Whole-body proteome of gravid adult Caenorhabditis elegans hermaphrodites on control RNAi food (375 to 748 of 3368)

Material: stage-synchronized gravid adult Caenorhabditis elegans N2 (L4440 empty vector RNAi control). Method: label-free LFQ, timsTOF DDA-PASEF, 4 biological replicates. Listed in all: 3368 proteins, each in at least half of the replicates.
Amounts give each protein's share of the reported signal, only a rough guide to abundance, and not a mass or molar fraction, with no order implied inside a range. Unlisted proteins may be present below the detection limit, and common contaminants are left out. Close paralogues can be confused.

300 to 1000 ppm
Alanine--tRNA ligase, cytoplasmic (aars-2); Probable medium-chain specific acyl-CoA dehydrogenase 10, mitochondrial (acdh-10); pyruvate dehydrogenase subunit E1 (aceE); Cytoplasmic aconitate hydratase (aco-1); acetyl-coenzyme A synthetase (acs); Alcohol dehydrogenase class-3 (adh-5); Adenylosuccinate synthetase (adss-1); aldehyde dehydrogenase B (aldB); Apyrase apy-1 (apy-1); ADP-ribosylation factor 1-like 2 (arf-1).
ATP synthase F(0) complex subunit B1, mitochondrial (asb-1); Probable ATP synthase subunit g 2, mitochondrial (asg-2); asparaginyl-tRNA synthetase (asnS); Aspartic protease 3 (asp-3); Aspartic protease 6 (asp-6); succinylornithine transaminase, PLP-dependent (astC); F0F1 ATP synthase subunit alpha (atpA); F0F1 ATP synthase subunit B (atpF); Probable 3-hydroxyisobutyrate dehydrogenase, mitochondrial (B0250.5); 2-oxoisovalerate dehydrogenase subunit alpha, mitochondrial (bckd-1A).
bacterioferritin, iron storage and detoxification protein (bfr); UMP-CMP kinase 1 (C29F7.3); Cullin-associated NEDD8-dissociated protein 1 (cand-1); F-actin-capping protein subunit beta (cap-2); Chitin-binding domain protein cbd-1 (cbd-1); T-complex protein 1 subunit alpha (cct-1); T-complex protein 1 subunit gamma (cct-3); T-complex protein 1 subunit delta (cct-4); T-complex protein 1 subunit zeta (cct-6); Transitional endoplasmic reticulum ATPase homolog 2 (cdc-48.2).
Probable clathrin heavy chain 1 (chc-1); COP9/Signalosome and eIF3 complex-shared subunit 1 (cif-1); Probable coatomer subunit beta' (copb-2); Cystatin cpi-1 (cpi-1); Cathepsin L-like (cpl-1); Cathepsin B-like cysteine proteinase 5 (cpr-5); Cathepsin Z-1 (cpz-1); glucose-specific PTS system enzyme IIA component (crr); Putative cystathionine gamma-lyase 2 (cth-2); DUF1525 domain-containing protein (d1054.10).
Phosphatidylinositol 3,4,5-trisphosphate 3-phosphatase and dual-specificity protein phosphatase daf-18 (daf-18); Non-specific lipid-transfer protein-like 2 (daf-22); Aspartate--tRNA ligase, cytoplasmic (dars-1); purine nucleoside phosphorylase (deoD); Putative H/ACA ribonucleoprotein complex subunit 4 (dkc-1); Aspartyl aminopeptidase (dnpp-1); Dihydropyrimidine dehydrogenase [NADP(+)] (dpyd-1); Probable elongation factor 1-beta/1-delta 1 (eef-1B.1); Eukaryotic translation initiation factor 3 subunit A (egl-45); Eukaryotic translation initiation factor 3 subunit C (eif-3.C).
Eukaryotic translation initiation factor 3 subunit I (eif-3.I); Eukaryotic translation initiation factor 3 subunit L (eif-3.L); Long chain fatty acid elongase 2 (elo-2); Eukaryotic peptide chain release factor subunit 1 (erfa-1); Adenylate kinase isoenzyme 1 (F38B2.4); Probable glutaryl-CoA dehydrogenase, mitochondrial (F54D5.7); long-chain fatty acid outer membrane transporter (fadL); Phenylalanine--tRNA ligase beta subunit (fars-3); Delta(12) fatty acid desaturase fat-2 (fat-2); stationary-phase protein, cell division (fic).
ribosome releasing factor (frr); succinate-semialdehyde dehydrogenase I, NADP-dependent (gabD); Probable H/ACA ribonucleoprotein complex subunit 1-like protein (garr-1); Glycine--tRNA ligase (gars-1); galactitol-specific enzyme IIA component of PTS (gatA); Valine--tRNA ligase (glp-4); serine hydroxymethyltransferase (glyA); 6-phosphogluconate dehydrogenase (gnd); Probable glycerol-3-phosphate dehydrogenase 2 (gpdh-2); Glutathione peroxidase 2 (gpx-2).
co-chaperonin GroES (groES); Glutathione reductase, mitochondrial (gsr-1); Glutathione S-transferase P (gst-1); Glutathione S-transferase 4 (gst-4); Probable glutathione S-transferase 7 (gst-7); Glutathione transferase omega-1 (gsto-1); inositol-5-monophosphate dehydrogenase (guaB); ADP-L-glycero-D-mannoheptose-6-epimerase, NAD(P)-binding (gumD); Probable 3-ketoacyl-CoA thiolase (hadb-1); Histidine--tRNA ligase (hars-1).
acid-resistance protein (hdeB); E3 ubiquitin-protein ligase hecd-1 (hecd-1); global DNA-binding transcriptional dual regulator H-NS (hns); Very-long-chain (3R)-3-hydroxyacyl-CoA dehydratase hpo-8 (hpo-8); Heterogeneous nuclear ribonucleoprotein A1 (hrpa-1); Hsp33-like chaperonin (hslO); ATP-dependent protease ATP-binding subunit (hslU); ATP-dependent protease peptidase subunit (hslV); Heat shock protein Hsp-12.2 (hsp-12.2); Endoplasmic reticulum chaperone BiP homolog (hsp-4).
heat shock protein 90 (htpG); Isoleucine--tRNA ligase, cytoplasmic (iars-1); isocitrate dehydrogenase (icdA); Intermediate filament protein ifa-1 (ifa-1); Intermediate filament protein ifa-4 (ifa-4); Eukaryotic translation initiation factor 4E-2 (ife-2); Eukaryotic translation initiation factor 4E-3 (ife-3); Importin subunit alpha-2 (ima-2); translation initiation factor IF-2 (infB); translation initiation factor IF-3 (infC).
Protein jagunal homolog (K05C4.2); Putative serine protease K12H4.7 (K12H4.7); Lysine--tRNA ligase (kars-1); Kettin homolog (ketn-1); Casein kinase I isoform alpha (kin-19); cAMP-dependent protein kinase regulatory subunit (kin-2); Fatty acid-binding protein homolog 2 (lbp-2); L-lactate dehydrogenase (ldh-1); Collagen alpha-2(IV) chain (let-2); LAMP family protein lmp-1 (lmp-1).
phosphoheptose isomerase (lpcA); maltose ABC transporter periplasmic protein (malE); fused mannose-specific PTS enzymes: IIA component/IIB component (manX); mannose-specific enzyme IIC component of PTS (manY); Probable methylcrotonoyl-CoA carboxylase beta chain, mitochondrial (mccc-2); DL-methionine transporter subunit (metQ); MIF-like protein mif-2 (mif-2); Papilin (mig-6); Probable mitochondrial pyruvate carrier 2 (mpc-2); Probable methylenetetrahydrofolate reductase (NADPH) (mthf-1).
fused mannitol-specific PTS enzymes: IIA components/IIB components/ (mtlA); Intermediate filament protein ifa-2 (mua-6); Myosin-1 (myo-1); Myosin-3 (myo-3); Asparagine--tRNA ligase, cytoplasmic (nars-1); NADH dehydrogenase [ubiquinone] 1 beta subcomplex subunit 7 (ndub-7); Probable NADH dehydrogenase [ubiquinone] flavoprotein 2, mitochondrial (nduv-2); Sodium/potassium-transporting ATPase subunit beta-1 (nkb-1); Probable sodium/potassium-transporting ATPase subunit beta-3 (nkb-3); Putative H/ACA ribonucleoprotein complex subunit 3 (nola-3).
Nucleolin homolog 1 (nucl-1); transcription elongation factor NusA (nusA); Obg-like ATPase 1 (ola-1); DNA-binding transcriptional activator (osmE); periplasmic protein (osmY); Dolichyl-diphosphooligosaccharide--protein glycosyltransferase 48 kDa subunit (ostb-1); Probable serine/threonine-protein phosphatase PP2A regulatory subunit (paa-1); Phenylalanine-4-hydroxylase (pah-1); Probable multifunctional protein ADE2 (paic-1); Puromycin-sensitive aminopeptidase (pam-1).
Proteasome subunit alpha type-2 (pas-2); Proteasome subunit alpha type-4 (pas-3); Proteasome subunit alpha type-7 (pas-4); Proteasome subunit alpha type-3 (pas-7); Protein pat-12 (pat-12); Proteasome subunit beta type-3 (pbs-3); Proteasome subunit pbs-5 (pbs-5); Proteasome subunit beta type-1 (pbs-6); 6-phosphofructokinase (pfkA); Profilin-1 (pfn-1).
hypothetical protein (phnB); Transcriptional activator plp-1 (plp-1); Phosphoethanolamine N-methyltransferase 1 (pmt-1); pyruvate dehydrogenase (poxB); Protein phosphatase ppm-1.A (ppm-1.A); Probable peroxiredoxin prdx-3 (prdx-3); Protein arginine N-methyltransferase 1 (prmt-1); prolyl-tRNA synthetase (proS); Pyruvate carboxylase 1 (pyc-1); Inorganic pyrophosphatase 1 (pyp-1).
Probable glutamine--tRNA ligase (qars-1); Ras-related protein rab-11.1 (rab-11.1); transcription termination factor Rho (rho); Regulator of microtubule dynamics protein 1 (rmd-1); RNA-binding protein rnp-4 (rnp-4); Ribonucleoside-diphosphate reductase large subunit (rnr-1); Large ribosomal subunit protein uL5B (rpl-11.2); Large ribosomal subunit protein eL15 (rpl-15); Large ribosomal subunit protein eL31 (rpl-31); Large ribosomal subunit protein eL37 (rpl-37.2).
50S ribosomal protein L5 (rplE); 50S ribosomal protein L19 (rplS); 50S ribosomal protein L22 (rplV); 50S ribosomal protein L24 (rplX); 26S proteasome non-ATPase regulatory subunit 8 (rpn-12); Proteasomal ubiquitin receptor ADRM1 homolog (rpn-13); 26S proteasome non-ATPase regulatory subunit 1 (rpn-2); 26S proteasome non-ATPase regulatory subunit 3 (rpn-3); 26S proteasome non-ATPase regulatory subunit 6 (rpn-7); DNA-directed RNA polymerase subunit alpha (rpoA).
DNA-directed RNA polymerase subunit beta (rpoC); Ubiquitin-like protein 1-ribosomal protein eS31 fusion protein (rps-27A); 30S ribosomal protein S2 (rpsB); 30S ribosomal protein S9 (rpsI); 30S ribosomal protein S10 (rpsJ); 30S ribosomal protein S16 (rpsP); 30S ribosomal protein S19 (rpsS); 30S ribosomal protein S21 (rpsU); 26S proteasome regulatory subunit 7 (rpt-1); Probable 26S proteasome regulatory subunit 4 (rpt-2).
26S protease regulatory subunit 6A (rpt-5); 26S proteasome regulatory subunit 8 (rpt-6); Probable splicing factor, arginine/serine-rich 3 (rsp-3); Probable serine--tRNA ligase, cytoplasmic (sars-1); DNA gyrase inhibitor (sbmC); succinate dehydrogenase flavoprotein subunit (sdhA); Succinate dehydrogenase [ubiquinone] iron-sulfur subunit, mitochondrial (sdhb-1); Putative neurobeachin homolog (sel-2); outer membrane lipoprotein (slyB); Small nuclear ribonucleoprotein associated homolog 13 (snu-13).
UDP-glucose 6-dehydrogenase (sqv-4); Dolichyl-diphosphooligosaccharide--protein glycosyltransferase subunit stt-3 (stt-3); dihydrolipoamide acetyltransferase (sucB); Succinate--CoA ligase [GDP-forming] subunit beta, mitochondrial (sucg-1); Acetoacetyl-CoA synthetase (sur-5); Inosine-5'-monophosphate dehydrogenase (T22D1.3); Threonine--tRNA ligase, cytoplasmic (tars-1); trigger factor (tig); transketolase 2, thiamin-binding (tktB); translocation protein TolB precursor (tolB).
Mitochondrial import receptor subunit TOM40 homolog (tomm-40); Tripeptidyl-peptidase 2 (tpp-2); Transthyretin-like protein 15 (ttr-15); Inositol monophosphatase ttx-7 (ttx-7); Twitchin (unc-22); Actin-depolymerizing factor 2, isoform c (unc-60); Probable V-type proton ATPase subunit G (vha-10); V-type proton ATPase subunit C (vha-11); V-type proton ATPase subunit S1 (vha-19); V-type proton ATPase 116 kDa subunit a 2 (vha-5).
V-type proton ATPase 116 kDa subunit a 3 (vha-6); Aldehyde dehydrogenase (WBGene00000112); Aldehyde dehydrogenase (WBGene00000118); AP complex subunit beta (WBGene00000160); Putative carbonic anhydrase 4 (WBGene00000282); WBGene00000472; WBGene00000777; Cathepsin B-like cysteine proteinase 6 (WBGene00000786); WBGene00000970; Eukaryotic translation initiation factor 3 subunit B (WBGene00001225).
NADPH--cytochrome P450 reductase (WBGene00001262); WBGene00001333; WBGene00001337; Rab GDP dissociation inhibitor (WBGene00001558); WBGene00001581; Glutamine synthetase (WBGene00001604); Glutathione S-transferase P 10 (WBGene00001758); WBGene00001775; WBGene00002066; Kinesin-like protein (WBGene00002228).
ATP-dependent RNA helicase laf-1 (WBGene00002244); Galectin (WBGene00002267); WBGene00002915; NADH dehydrogenase (WBGene00003831); Polyadenylate-binding protein (WBGene00003903); Proteasome subunit beta (WBGene00003947); Proteasome subunit beta (WBGene00003953); WBGene00004076; WBGene00004189; WBGene00004266.
WBGene00004373; 26S proteasome non-ATPase regulatory subunit 2 (WBGene00004458); WBGene00004461; WBGene00004464; WBGene00004465; WBGene00006404; WBGene00006408; Tubulin alpha chain (WBGene00006528); WBGene00006833; WBGene00006945.
WBGene00007000; WBGene00007143; WBGene00007445; WBGene00007533; WBGene00007684; WBGene00007836; Phosphoacetylglucosamine mutase (WBGene00009006); WBGene00009319; WBGene00009342; Isocitrate dehydrogenase (WBGene00009440).
WBGene00009454; WBGene00009688; WBGene00010055; WBGene00010070; WBGene00010238; ATP-dependent helicase (DEAD box) (WBGene00010260); WBGene00010326; glutathione S-transferase (WBGene00010470); glutathione S-transferase (WBGene00010471); WBGene00010879.
WBGene00011015; WBGene00011679; WBGene00011735; WBGene00012158; WBGene00012354; WBGene00012803; WBGene00012812; WBGene00013340; WBGene00013394; WBGene00013477.
long-chain-fatty-acid-CoA ligase (WBGene00013575); WBGene00013647; Hypoxanthine phosphoribosyltransferase (WBGene00013690); WBGene00013859; WBGene00014086; WBGene00015326; WBGene00015810; WBGene00015956; V-type proton ATPase subunit (WBGene00016258); WBGene00016274.
WBGene00016534; WBGene00016636; WBGene00016638; long-chain-fatty-acid-CoA ligase (WBGene00016716); WBGene00016957; WBGene00017062; Probable acyl-CoA dehydrogenase (WBGene00017125); WBGene00017501; WBGene00017641; WBGene00017691.
Probable acyl-CoA dehydrogenase (WBGene00017874); Aspartic protease 13 (WBGene00017881); WBGene00017892; WBGene00018007; Major sperm protein (WBGene00018008); long-chain-fatty-acid-CoA ligase (WBGene00018152); WBGene00018341; WBGene00018361; WBGene00018395; WBGene00018426.
Probable acyl-CoA dehydrogenase (WBGene00019433); WBGene00019673; WBGene00019760; WBGene00020107; WBGene00020311; WBGene00020674; WBGene00020757; Probable acyl-CoA dehydrogenase (WBGene00020812); WBGene00021043; WBGene00021128.
WBGene00021248; WBGene00021276; Coatomer subunit beta (WBGene00021292); WBGene00021351; WBGene00021420; Protein transport protein Sec61 subunit beta (WBGene00021427); WBGene00021466; WBGene00021562; WBGene00021647; WBGene00021800.
WBGene00021868; WBGene00021930; WBGene00022048; WBGene00022053; WBGene00022122; WBGene00022201; WBGene00022500; WBGene00022645; Putative H/ACA ribonucleoprotein complex subunit 2-like protein (Y48A6B.3); hypothetical protein (yaeH).
hypothetical protein (ybaA); predicted oxidoreductase, Zn-dependent and NAD(P)-binding (ybdR); 6-phosphogluconolactonase (ybhE); predicted spermidine/putrescine transporter subunit (ydcS); protein assembly complex, lipoprotein component (yfgL); hypothetical protein (ygaU); oxidoreductase (yghA); predicted gluconate transport associated protein (yhgI); predicted alcohol dehydrogenase, Zn-dependent and NAD(P)-binding (yjgB); hypothetical protein (ynhG).
hypothetical protein (yqjD); Probable arginine kinase ZC434.8 (ZC434.8).

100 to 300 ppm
Clustered mitochondria protein homolog (clu-1); mannose-specific enzyme IID component of PTS (manZ); methionine sulfoxide reductase A (msrA); 30S ribosomal protein S3 (rpsC); WBGene00003795; WBGene00009307; CTP synthase (WBGene00012316); WBGene00014207; WBGene00020417; WBGene00020658; WBGene00021686; WBGene00022644.